Rattus norvegicus WD repeat domain 13 (Wdr13)

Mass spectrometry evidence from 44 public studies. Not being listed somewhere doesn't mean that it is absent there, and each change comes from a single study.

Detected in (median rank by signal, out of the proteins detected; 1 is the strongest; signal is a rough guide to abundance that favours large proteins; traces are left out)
spinal cord — rank 1400 of 6700 (2 studies, 1300 to 1500)
nucleus accumbens — rank 1500 of 5900 (2 studies, 1200 to 1700)
medial amygdala — rank 1300 of 4500 (1 study)
brain — rank 1200 of 3300 (5 studies, 840 to 1500)
frontal cortex — rank 1800 of 5800 (2 studies, 1500 to 2100)
hippocampus — rank 1600 of 4400 (9 studies, middle half 1200 to 2000)
neocortex — rank 1600 of 3300 (1 study)
medial prefrontal cortex — rank 2000 of 4500 (1 study)
cultured neuronal cells — rank 2500 of 6300 (1 study)
cortical neurons — rank 2100 of 4700 (1 study)
cerebellum molecular layer — rank 2300 of 5100 (1 study)
skeletal muscle — rank 1900 of 3400 (1 study)
INS-1 cells — rank 2400 of 5000 (1 study)
kidney — rank 3100 of 7300 (3 studies, 2600 to 3900)
cerebellar white matter — rank 2600 of 4900 (1 study)
oligodendrocyte precursor cells — rank 2200 of 3400 (1 study)
INS-1E cells — rank 3900 of 10000 (1 study)
PC12 cells — rank 2400 of 3700 (2 studies, 2300 to 2500)
heart left ventricle — rank 2300 of 3400 (1 study)
lung — rank 3500 of 7600 (2 studies, 2700 to 4400)
prostate — rank 2500 of 3900 (1 study)
left atrium — rank 3100 of 5600 (1 study)
trigeminal ganglion — rank 2900 of 4800 (1 study)
primitive heart tube — rank 3700 of 7100 (1 study)
heart — rank 3300 of 5700 (2 studies, 2900 to 3800)
right atrium — rank 3500 of 5700 (1 study)
liver — rank 3200 of 4600 (3 studies, 1800 to 4300)
right ventricle — rank 3600 of 5300 (1 study)
neurointermediate lobe of pituitary — rank 4300 of 7300 (2 studies)
left ventricle — rank 3700 of 5400 (1 study)
kidney tubules — rank 3900 of 5900 (1 study)
testis — rank 3800 of 5600 (1 study)

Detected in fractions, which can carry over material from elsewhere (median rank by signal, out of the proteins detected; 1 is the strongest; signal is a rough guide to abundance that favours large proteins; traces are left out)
hippocampus, synaptoneurosomes — rank 1100 of 3800 (1 study)
INS-1E cells, cytoplasm — rank 1900 of 6800 (1 study)

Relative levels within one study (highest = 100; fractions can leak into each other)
skeletal muscle 100, kidney 72, lung 64, testis 36
fractions of INS-1E cells: cytoplasm 100, whole 38, nucleus 20, membranes 6

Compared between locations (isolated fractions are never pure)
Rattus norvegicus; brain vs liver: quantified only in brain (n=3)
Rattus norvegicus INS-1E cells; cytoplasm vs total lysate: 2.1× higher (n=3)
Rattus norvegicus INS-1E cells; membrane fraction vs total lysate: 7.2× lower (n=3)
Rattus norvegicus INS-1E cells; nucleus vs total lysate: 2× lower (n=3)
Rattus norvegicus; testis vs kidney: 1.9× lower (n=4)